Title: NMI (N-myc-interactor), Bos taurus [Q3ZCL3]

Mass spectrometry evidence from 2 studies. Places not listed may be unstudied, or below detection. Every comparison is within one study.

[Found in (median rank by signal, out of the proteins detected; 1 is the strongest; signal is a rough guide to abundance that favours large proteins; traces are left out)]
- myoblasts | #1900 of 4800 (1 study)

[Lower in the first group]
- primary bovine myoblast lines derived from skeletal muscle and expanded in culture; conventional differentiation medium vs undifferentiated myoblasts in myoblast medium: 1.4× (n=2)

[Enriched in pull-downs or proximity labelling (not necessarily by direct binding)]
- immunoprecipitates from bovine testis; anti-alpha4s pull-down vs OX8 control antibody pull-down: 15× (n=4)